## PE O-18:2_22:6

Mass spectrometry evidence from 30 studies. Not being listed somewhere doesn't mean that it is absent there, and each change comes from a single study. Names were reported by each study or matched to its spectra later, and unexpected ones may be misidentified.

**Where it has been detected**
MIA PaCa-2 cells (Homo sapiens) [3 studies]
blood plasma (Homo sapiens) [2 studies]
left ventricle (Homo sapiens) [2 studies]
PANC-1 cells (Homo sapiens) [2 studies]
liver (Mus musculus) [2 studies]
white adipose tissue (Mus musculus) [2 studies]
heart (Mus musculus) [2 studies]
blood plasma (Rattus norvegicus) [2 studies]
skeletal muscle (Danio rerio) [1 study]
tongue (Homo sapiens) [1 study]
breast milk (Homo sapiens) [1 study]
A375 cells (Homo sapiens) [1 study]
A549 cells (Homo sapiens) [1 study]
A549 cells (Homo sapiens with Rickettsia parkeri) [1 study]
subcutaneous adipocytes (Homo sapiens) [1 study]
blood (Homo sapiens) [1 study]
RCC4 cells (Homo sapiens) [1 study]
dorsolateral prefrontal cortex (Homo sapiens) [1 study]
MCF10A cells (Homo sapiens) [1 study]
C2C12 cells (Mus musculus) [1 study]
adrenal gland (Mus musculus) [1 study]
brain (Mus musculus) [1 study]
brown adipose tissue (Mus musculus) [1 study]
ear skin (Mus musculus) [1 study]
eye (Mus musculus) [1 study]
kidney (Mus musculus) [1 study]
skeletal muscle (Mus musculus) [1 study]
small intestine (Mus musculus) [1 study]
testis (Mus musculus) [1 study]
retina (Mus musculus) [1 study]
lung airways (Mus musculus) [1 study]
lung (Mus musculus) [1 study]
lung (Mus musculus with Mycobacterium tuberculosis) [1 study]
adipose tissue (Mus musculus) [1 study]
blood plasma (Mus musculus) [1 study]
blood serum (Rattus norvegicus) [1 study]
hippocampus (Rattus norvegicus) [1 study]
gastrocnemius muscle (Rattus norvegicus) [1 study]
heart (Rattus norvegicus) [1 study]
kidney (Rattus norvegicus) [1 study]
lung (Rattus norvegicus) [1 study]
liver (Rattus norvegicus) [1 study]
optic chiasm (Xenopus laevis) [1 study]
optic tectum (Xenopus laevis) [1 study]

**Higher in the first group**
human A375 melanoma cells | vemurafenib-resistant vs parental | 1.6× (n=4)
human MCF-10A mammary epithelial cells | omega-6/omega-3 ratio 10:1 vs 1:1 supplementation, in wild-type cells | 2.3× (n=5)